**Positive-mode metabolites in water from CTAB-degrading membrane biofilm reactors at low oxygen pressure**

Microbial biofilms grown on gas-permeable membranes (composite or polypropylene) were fed cetyltrimethylammonium bromide (CTAB), a quaternary ammonium surfactant with a 16-carbon tail. Here they were given 160 mg/L CTAB plus 3 g/L ammonium, with oxygen supplied through the membrane at low pressure. The reactor liquid was filtered and analysed by targeted HILIC LC-MS/MS in positive ion mode, so the profile reflects what the community releases or leaves unconsumed in the medium rather than intracellular contents.

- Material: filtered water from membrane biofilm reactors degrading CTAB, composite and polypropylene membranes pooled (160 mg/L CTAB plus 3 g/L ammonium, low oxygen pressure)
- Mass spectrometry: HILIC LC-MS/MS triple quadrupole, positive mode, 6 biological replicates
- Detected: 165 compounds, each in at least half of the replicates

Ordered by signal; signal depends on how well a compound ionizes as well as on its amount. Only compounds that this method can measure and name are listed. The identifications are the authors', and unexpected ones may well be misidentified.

| Rank | Compound |
| --- | --- |
| 1 | Alloisoleucine or Leucine or Norleucine |
| 2 | Isoleucine |
| 3 | TMAO |
| 4 | Betaine |
| 5 | Valine |
| 6 | Dihydroxyacetone |
| 7 | AMP |
| 8 | Imidazole |
| 9 | Glycocyamine |
| 10 | Phenylalanine |
| 11 | cGMP |
| 12 | Acetamide |
| 13 | Urocanic acid |
| 14 | Guanosine |
| 15 | Quinolinic acid |
| 16 | Threonine |
| 17 | Homoserine or Threonine |
| 18 | Glutamic acid |
| 19 | Cytidine |
| 20 | Alanine |
| 21 | Sarcosine |
| 22 | Proline |
| 23 | Cytosine |
| 24 | Deoxycytidine |
| 25 | Serine |
| 26 | Adenosine |
| 27 | Glutamine |
| 28 | Spermidine |
| 29 | Inosine |
| 30 | Guanine |
| 31 | Arginine |
| 32 | Choline |
| 33 | Carnitine |
| 34 | CAR 2:0 |
| 35 | Deoxyguanosine |
| 36 | Pantothenic acid |
| 37 | Methionine |
| 38 | 2-Aminobutyric acid |
| 39 | Folinic acid |
| 40 | Acetohydroxamic acid |
| 41 | 2-Aminoisobutyric acid or 3-Aminoisobutyric acid or Dimethylglycine |
| 42 | Acetylornithine |
| 43 | Tyrosine |
| 44 | Creatine |
| 45 | GABA |
| 46 | Pipecolic acid |
| 47 | 4-Pyridoxic acid |
| 48 | Citrulline |
| 49 | 3-Hydroxykynurenine |
| 50 | Aspartic acid |
| 51 | Indole |
| 52 | UDP-N-acetylglucosamine |
| 53 | Creatinine |
| 54 | Glycine |
| 55 | Tryptophan |
| 56 | Neopterin |
| 57 | Glucosamine |
| 58 | ADP |
| 59 | 2'-Deoxyadenosine |
| 60 | 5-Aminovaleric acid |
| 61 | Adenine |
| 62 | Pyroglutamic acid |
| 63 | Nicotinamide |
| 64 | Methylguanidine |
| 65 | NAD+ |
| 66 | Taurine |
| 67 | Indole-3-acetic acid |
| 68 | NADPH |
| 69 | CAR 10:0 |
| 70 | Methylhistamine |
| 71 | Hydroxybutyryl-CoA |
| 72 | Epinephrine |
| 73 | Histamine |
| 74 | Pyridoxine |
| 75 | Normetanephrine |
| 76 | Biotin |
| 77 | Anthranilic acid |
| 78 | Glutathione |
| 79 | Glycylproline |
| 80 | Agmatine |
| 81 | N,N'-Dicyclohexylurea |
| 82 | 3-Aminobutyric acid |
| 83 | Uridine |
| 84 | 2-Pyrrolidinone |
| 85 | Xanthosine |
| 86 | Lysine |
| 87 | Xanthine |
| 88 | Putrescine |
| 89 | 6-Hydroxynicotinic acid |
| 90 | 4-Imidazoleacetic acid |
| 91 | Tetracaine |
| 92 | ADP-ribose |
| 93 | 4-Aminophenol |
| 94 | dTMP |
| 95 | N-Acetylgalactosamine |
| 96 | 5-Methylcytidine |
| 97 | Acetylglutamine |
| 98 | Ornithine |
| 99 | Hydroxyproline |
| 100 | 5-Hydroxyindoleacetic acid |
| 101 | Hypoxanthine |
| 102 | N-Acetylneuraminic acid |
| 103 | 2-Aminoadipic acid |
| 104 | N-Acetylcysteine |
| 105 | Tryptamine |
| 106 | Histidine |
| 107 | 3-Nitrotyrosine |
| 108 | Amiloride |
| 109 | Kynurenic acid |
| 110 | Indole-3-lactic acid |
| 111 | Asparagine |
| 112 | Uric acid |
| 113 | Nicotinuric acid |
| 114 | Acetylcholine |
| 115 | Indole-3-pyruvic acid |
| 116 | Metanephrine |
| 117 | Isovalerylglycine |
| 118 | Xanthurenic acid |
| 119 | 6-Methyltryptophan |
| 120 | N-Acetylglucosamine |
| 121 | Dopamine |
| 122 | Melatonin |
| 123 | Homocysteine |
| 124 | Carnosine |
| 125 | Cysteine |
| 126 | Siacar or SAICAR |
| 127 | Cadaverine |
| 128 | Picolinic acid |
| 129 | 1-Methylhistidine |
| 130 | NADH |
| 131 | 5-Hydroxytryptophan |
| 132 | S-Adenosylhomocysteine |
| 133 | 2'-Deoxyuridine |
| 134 | ATP |
| 135 | Serotonin |
| 136 | Dimethylarginine |
| 137 | Kynurenine |
| 138 | Hippuric acid |
| 139 | dUTP |
| 140 | 3-Hydroxyanthranilic acid |
| 141 | Nicotinic acid |
| 142 | GDP |
| 143 | 1-Methyladenosine |
| 144 | dCDP |
| 145 | Phenylbutazone |
| 146 | Glutathione disulfide |
| 147 | N-Acetylethanolamine |
| 148 | Propranolol |
| 149 | Glucosamine 6-phosphate |
| 150 | 3-Indolepropionic acid |
| 151 | 2-Phenylglycinol |
| 152 | DOPA |
| 153 | Acetylglycine |
| 154 | Allopurinol |
| 155 | Dihydrofolic acid |
| 156 | Cystine |
| 157 | Acetyl-CoA |
| 158 | Uracil |
| 159 | Cystamine |
| 160 | Caffeine |
| 161 | NADP+ |
| 162 | Adenylosuccinic acid |
| 163 | Folic acid |
| 164 | Isobutyryl-CoA |
| 165 | dCTP |

Trimethylamine N-oxide and betaine rank near the top; both can arise from oxidative cleavage of the trimethylammonium head group of CTAB. Branched-chain amino acids are also prominent. Intensities from a targeted triple-quadrupole method depend on each compound's ionization, so ranks across different compounds are only a rough guide to amounts.